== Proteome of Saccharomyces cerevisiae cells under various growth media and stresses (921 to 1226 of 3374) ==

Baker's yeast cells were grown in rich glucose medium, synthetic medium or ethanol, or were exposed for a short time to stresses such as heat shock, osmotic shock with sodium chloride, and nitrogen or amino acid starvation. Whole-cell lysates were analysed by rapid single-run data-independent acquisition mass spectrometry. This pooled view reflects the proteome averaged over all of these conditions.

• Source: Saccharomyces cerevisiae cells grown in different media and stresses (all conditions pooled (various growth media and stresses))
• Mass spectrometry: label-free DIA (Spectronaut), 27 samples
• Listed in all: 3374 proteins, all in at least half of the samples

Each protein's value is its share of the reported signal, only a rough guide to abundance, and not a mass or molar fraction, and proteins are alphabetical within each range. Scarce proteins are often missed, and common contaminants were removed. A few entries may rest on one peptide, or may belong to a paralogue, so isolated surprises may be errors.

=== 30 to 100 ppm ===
gene,protein name
AAP1,Alanine/arginine aminopeptidase
AIF1,Apoptosis-inducing factor 1
AIM17,Probable oxidoreductase AIM17
AIM9,"Altered inheritance of mitochondria protein 9, mitochondrial"
AIP1,Actin-interacting protein 1
AKR1,Palmitoyltransferase AKR1
ALG12,"Dol-P-Man:Man(7)GlcNAc(2)-PP-Dol alpha-1,6-mannosyltransferase"
ALG5,Dolichyl-phosphate beta-glucosyltransferase
ALG6,"Dolichyl pyrophosphate Man9GlcNAc2 alpha-1,3-glucosyltransferase"
ALY2,Arrestin-related trafficking adapter 3
"ARG5,6","Protein ARG5,6, mitochondrial"
ARO9,Aromatic amino acid aminotransferase 2
ATG44,Mitofissin
ATP14,"ATP synthase subunit H, mitochondrial"
ATP17,"ATP synthase subunit f, mitochondrial"
ATP3,"ATP synthase subunit gamma, mitochondrial"
AYR1,NADPH-dependent 1-acyldihydroxyacetone phosphate reductase
BCP1,Protein BCP1
BDH1,"(R,R)-butanediol dehydrogenase"
BNA3,Probable kynurenine--oxoglutarate transaminase BNA3
BUD20,Bud site selection protein 20
CAF20,Cap-associated protein CAF20
CAJ1,Protein CAJ1
CAP1,F-actin-capping protein subunit alpha
CAP2,F-actin-capping protein subunit beta
CAR2,Ornithine aminotransferase
CCR4,CCR4-Not complex 3'-5'-exoribonuclease subunit Ccr4
CDC12,Cell division control protein 12
CDC37,Hsp90 co-chaperone Cdc37
CDC42,Cell division control protein 42
CHA1,Catabolic L-serine/threonine dehydratase
CHO1,CDP-diacylglycerol--serine O-phosphatidyltransferase
CHZ1,Histone H2A.Z-specific chaperone CHZ1
CIC1,Proteasome-interacting protein CIC1
CKA1,Casein kinase II subunit alpha
CNS1,Hsp70/Hsp90 co-chaperone CNS1
COQ11,MIOREX complex component 2
CPA1,Carbamoyl phosphate synthase arginine-specific small chain
CSE1,Importin alpha re-exporter
CSR1,Phosphatidylinositol transfer protein CSR1
CTS1,Endochitinase
CUB1,Cu(2+) suppressing and bleomycin sensitive protein 1
CUE5,Ubiquitin-binding protein CUE5
CWH41,Mannosyl-oligosaccharide glucosidase
CYB5,Cytochrome b5
DBF2,Cell cycle protein kinase DBF2
DIC1,Mitochondrial dicarboxylate transporter
DID2,Vacuolar protein-sorting-associated protein 46
DIM1,Dimethyladenosine transferase
DIP2,U3 small nucleolar RNA-associated protein 12
DOG2,2-deoxyglucose-6-phosphate phosphatase 2
DRS1,ATP-dependent RNA helicase DRS1
DSE4,"Glucan endo-1,3-beta-D-glucosidase 1"
DSK2,Ubiquitin domain-containing protein DSK2
DTD1,D-aminoacyl-tRNA deacylase
DUT1,Deoxyuridine 5'-triphosphate nucleotidohydrolase
EBP2,rRNA-processing protein EBP2
ELO1,Fatty acid elongase 1
ELO2,Fatty acid elongase 2
EMC1,ER membrane protein complex subunit 1
EMG1,Ribosomal RNA small subunit methyltransferase NEP1
EMP47,Protein EMP47
ENP1,Essential nuclear protein 1
ENT3,Epsin-3
EPT1,Choline/ethanolaminephosphotransferase 1
ERB1,Ribosome biogenesis protein ERB1
ERV29,ER-derived vesicles protein ERV29
EXP1,ER export of PMA1 protein 1
FAA3,Long-chain-fatty-acid--CoA ligase 3
FMP27,"Protein FMP27, mitochondrial"
FMP41,"Oxaloacetate tautomerase FMP41, mitochondrial"
FMP52,"Protein FMP52, mitochondrial"
FTR1,Plasma membrane iron permease
GAL10,Bifunctional protein GAL10
GAS3,"Probable 1,3-beta-glucanosyltransferase GAS3"
GCD10,tRNA (adenine(58)-N(1))-methyltransferase non-catalytic subunit TRM6
GET1,Golgi to ER traffic protein 1
GET2,Golgi to ER traffic protein 2
GGA2,ADP-ribosylation factor-binding protein GGA2
GGC1,Mitochondrial GTP/GDP carrier protein 1
GIM4,Prefoldin subunit 2
GLE1,mRNA export factor GLE1
GOR1,Glyoxylate reductase 1
GRE2,NADPH-dependent methylglyoxal reductase GRE2
GRH1,GRASP65 homolog protein 1
GRX2,Glutaredoxin-2
GRX3,Monothiol glutaredoxin-3
GRX4,Monothiol glutaredoxin-4
GRX5,"Monothiol glutaredoxin-5, mitochondrial"
GRX8,Glutaredoxin-8
GTT1,Glutathione S-transferase 1
HAM1,Inosine triphosphate pyrophosphatase
HDA1,Histone deacetylase HDA1
HEM15,"Ferrochelatase, mitochondrial"
HEM2,Delta-aminolevulinic acid dehydratase
HEM4,Uroporphyrinogen-III synthase
HHO1,Histone H1
HIS5,Histidinol-phosphate aminotransferase
HMS2,Probable transcription factor HMS2
HMT1,Protein arginine N-methyltransferase 1
HOG1,Mitogen-activated protein kinase HOG1
HRP1,Nuclear polyadenylated RNA-binding protein 4
HUB1,Ubiquitin-like modifier HUB1
HXT2,High-affinity glucose transporter HXT2
HXT5,Probable glucose transporter HXT5
IKI3,Elongator complex protein 1
IMD2,Inosine-5'-monophosphate dehydrogenase 2
IMP4,U3 small nucleolar ribonucleoprotein protein IMP4
JIP5,WD repeat-containing protein JIP5
KAP95,Importin subunit beta-1
KRE2,Glycolipid 2-alpha-mannosyltransferase
KRE9,Cell wall synthesis protein KRE9
KTR1,"Alpha-1,2 mannosyltransferase KTR1"
KTR4,Probable mannosyltransferase KTR4
LAP3,"Cysteine proteinase 1, mitochondrial"
LIP5,"Lipoyl synthase, mitochondrial"
LSB1,LAS seventeen-binding protein 1
LSG1,Large subunit GTPase 1
LSM1,LSM1-LSM7 complex subunit LSM1
LTO1,Protein LTO1
LYS1,"Saccharopine dehydrogenase [NAD(+), L-lysine-forming]"
MAM33,Mitochondrial acidic protein MAM33
MAP2,Methionine aminopeptidase 2
MCR1,NADH-cytochrome b5 reductase 2
MDN1,Midasin
MDY2,Ubiquitin-like protein MDY2
MET22,"3'(2'),5'-bisphosphate nucleotidase"
MET5,Sulfite reductase [NADPH] subunit beta
MHO1,MEMO1 family protein MHO1
MIR1,Mitochondrial phosphate carrier protein
MLP2,Protein MLP2
MNN9,Mannan polymerase complexes subunit MNN9
MPP10,U3 small nucleolar RNA-associated protein MPP10
MRI1,Methylthioribose-1-phosphate isomerase
MRPL19,Large ribosomal subunit protein uL11m
MSC1,Meiotic sister chromatid recombination protein 1
MSC7,Putative aldehyde dehydrogenase-like protein YHR039C
MSN2,Zinc finger protein MSN2
MSP1,Outer mitochondrial transmembrane helix translocase
MTC1,Maintenance of telomere capping protein 1
MTC5,Maintenance of telomere capping protein 5
MTD1,Methylenetetrahydrofolate dehydrogenase [NAD(+)]
MTR4,ATP-dependent RNA helicase DOB1
NAM9,Small ribosomal subunit protein uS4m
NAT5,N-alpha-acetyltransferase NAT5
NCE102,Non-classical export protein 2
NFS1,"Cysteine desulfurase, mitochondrial"
NMA111,Pro-apoptotic serine protease NMA111
NMD3,60S ribosomal export protein NMD3
NOG2,Nucleolar GTP-binding protein 2
NOP53,Ribosome biogenesis protein NOP53
NOT5,General negative regulator of transcription subunit 5
NPA3,GPN-loop GTPase 1
NTH1,Cytosolic neutral trehalase
NUP133,Nucleoporin NUP133
NUP2,Nucleoporin NUP2
OCT1,Mitochondrial intermediate peptidase
OLE1,Acyl-CoA desaturase 1
ORC4,Origin recognition complex subunit 4
ORM2,Protein ORM2
OSH6,Oxysterol-binding protein homolog 6
OST3,Dolichyl-diphosphooligosaccharide--protein glycosyltransferase subunit 3
PAM16,Mitochondrial import inner membrane translocase subunit TIM16
PAT1,Deadenylation-dependent mRNA-decapping factor PAT1
PCS60,Oxalate--CoA ligase
PDX1,"Pyruvate dehydrogenase complex protein X component, mitochondrial"
PEX9,Peroxisomal targeting signal receptor 9
PGA3,Plasma membrane-associated coenzyme Q6 reductase PGA3
PHO13,4-nitrophenylphosphatase
PHO8,Repressible alkaline phosphatase
PIM1,"Lon protease homolog, mitochondrial"
PIN3,[PSI+] inducibility protein 3
PIN4,RNA-binding protein PIN4
PNO1,Pre-rRNA-processing protein PNO1
PNP1,Purine nucleoside phosphorylase
POB3,FACT complex subunit POB3
POL5,rDNA transcriptional regulator POL5
POS5,"NADH kinase POS5, mitochondrial"
PRD1,Saccharolysin
PRE2,Proteasome subunit beta type-5
PRE3,Proteasome subunit beta type-1
PRM5,Pheromone-regulated membrane protein 5
PRP22,Pre-mRNA-splicing factor ATP-dependent RNA helicase PRP22
PRP43,Pre-mRNA-splicing factor ATP-dependent RNA helicase PRP43
PRS2,Ribose-phosphate pyrophosphokinase 2
PSE1,Importin subunit beta-3
PSG1,PMA1 stabilization in the Golgi protein 1
PTC7,"Protein phosphatase 2C homolog 7, mitochondrial"
PUF6,Pumilio homology domain family member 6
PUP3,Proteasome subunit beta type-3
PUS1,tRNA pseudouridine synthase 1
RBL2,Tubulin-specific chaperone A
RDL2,"Thiosulfate sulfurtransferase RDL2, mitochondrial"
REP2,Partitioning protein REP2
RET3,Coatomer subunit zeta
REV7,DNA polymerase zeta processivity subunit
RFA1,Replication factor A protein 1
RFA2,Replication factor A protein 2
RHO3,GTP-binding protein RHO3
RIB5,Riboflavin synthase
RMD5,E3 ubiquitin-protein ligase RMD5
RPA12,DNA-directed RNA polymerase I subunit RPA12
RPA14,DNA-directed RNA polymerase I subunit RPA14
RPA43,DNA-directed RNA polymerase I subunit RPA43
RPB3,DNA-directed RNA polymerase II subunit RPB3
RPB4,DNA-directed RNA polymerase II subunit RPB4
RPC10,"DNA-directed RNA polymerases I, II, and III subunit RPABC4"
RPC19,DNA-directed RNA polymerases I and III subunit RPAC2
RPF2,Ribosome biogenesis protein RPF2
RPL15B,Large ribosomal subunit protein eL15B
RPL33B,Large ribosomal subunit protein eL33B
RPO26,"DNA-directed RNA polymerases I, II, and III subunit RPABC2"
RPT6,26S proteasome regulatory subunit 8 homolog
RQC2,Ribosome quality control complex subunit 2
RRB1,Ribosome assembly protein RRB1
RSC30,Chromatin structure-remodeling complex protein RSC30
RSP5,E3 ubiquitin-protein ligase RSP5
RTF1,RNA polymerase-associated protein RTF1
RUB1,NEDD8-like protein RUB1
RVS167,Reduced viability upon starvation protein 167
SAC1,Phosphatidylinositol-3-phosphatase SAC1
SEC17,Alpha-soluble NSF attachment protein
SEC63,Protein translocation protein SEC63
SEC66,Translocation protein SEC66
SER2,Phosphoserine phosphatase
SER3,D-3-phosphoglycerate dehydrogenase 1
SFB3,SED5-binding protein 3
SHE10,Outer spore wall assembly protein SHE10
SHS1,Seventh homolog of septin 1
SKI2,Antiviral helicase SKI2
SKI7,Superkiller protein 7
SKI8,Antiviral protein SKI8
SLA1,Actin cytoskeleton-regulatory complex protein SLA1
SLA2,Protein SLA2
SLT2,Mitogen-activated protein kinase SLT2/MPK1
SNF4,5'-AMP-activated protein kinase subunit gamma
SOL2,6-phosphogluconolactonase-like protein 2
SPT6,Transcription elongation factor SPT6
SRM1,Guanine nucleotide exchange factor SRM1
SRP102,Signal recognition particle receptor subunit beta
SRP21,Signal recognition particle subunit SRP21
SRP68,Signal recognition particle subunit SRP68
SSP120,Protein SSP120
STE2,Pheromone alpha factor receptor
STO1,Nuclear cap-binding protein complex subunit 1
STT3,Dolichyl-diphosphooligosaccharide--protein glycosyltransferase subunit STT3
SUI1,Eukaryotic translation initiation factor eIF-1
SUR7,Protein SUR7
SYH1,SMY2 homolog 2
TAF14,Transcription initiation factor TFIID subunit 14
THO1,Protein THO1
TIF4632,Eukaryotic initiation factor 4F subunit p130
TIM13,Mitochondrial import inner membrane translocase subunit TIM13
TIM17,Mitochondrial import inner membrane translocase subunit TIM17
TIM50,Mitochondrial import inner membrane translocase subunit TIM50
TMA108,Protein TMA108
TPA1,"Prolyl 3,4-dihydroxylase TPA1"
TPD3,Protein phosphatase PP2A regulatory subunit A
TPS2,Trehalose-phosphatase
TRX1,Thioredoxin-1
TRX3,"Thioredoxin-3, mitochondrial"
TSR1,Ribosome biogenesis protein TSR1
TUB3,Tubulin alpha-3 chain
TUM1,Thiosulfate sulfurtransferase TUM1
TVP18,Golgi apparatus membrane protein TVP18
TY1A-H/TY1A-OR/TY1A-PR2/…,Transposon Ty1-H Gag polyprotein
TY1B-MR1,Transposon Ty1-MR1 Gag-Pol polyprotein
UBC13,Ubiquitin-conjugating enzyme E2 13
UBC6,Ubiquitin-conjugating enzyme E2 6
UBC7,Ubiquitin-conjugating enzyme E2 7
UFD1,Ubiquitin fusion degradation protein 1
UGA1,4-aminobutyrate aminotransferase
UTH1,Probable secreted beta-glucosidase UTH1
UTP8,U3 small nucleolar RNA-associated protein 8
VAC8,Vacuolar protein 8
VID27,Vacuolar import and degradation protein 27
VOA1,V0 assembly protein 1
VPS33,Vacuolar protein sorting-associated protein 33
VPS74,Vacuolar protein sorting-associated protein 74
YBR096W,Probable thioesterase YBR096W
YBR126W-A,Uncharacterized protein YBR126W-A
YCF1,Metal resistance protein YCF1
YCK3,Casein kinase I homolog 3
YDL012C,Lipid-anchored protein YDL012C
YET3,Endoplasmic reticulum transmembrane protein 3
YGL039W,Putative uncharacterized oxidoreductase YGL039W
YGL242C,Ankyrin repeat-containing protein YGL242C
YGP1,Protein YGP1
YGR130C,Uncharacterized protein YGR130C
YKL033W-A,Probable pseudouridine-5'-phosphatase YKL033W-A
YKR018C,IML2-like protein YKR018C
YLR118C,Acyl-protein thioesterase 1
YLR257W,Uncharacterized protein YLR257W
YLR287C,Uncharacterized protein YLR287C
YLR361C-A,Uncharacterized protein YLR361C-A
YLR363W-A,Uncharacterized protein YLR363W-A
YMR027W,Damage-control phosphatase YMR027W
YNL108C,Uncharacterized protein YNL108C
YNL208W,Uncharacterized protein YNL208W
YPK2,Serine/threonine-protein kinase YPK2/YKR2
YPQ1,Vacuolar lysine transporter YPQ1
YPR010C-A,UPF0495 protein YPR010C-A
YPR172W,Pyridoxamine 5'-phosphate oxidase homolog
YPT6,GTP-binding protein YPT6
YRB30,Ran-specific GTPase-activating protein 30
YSA1,ADP-ribose pyrophosphatase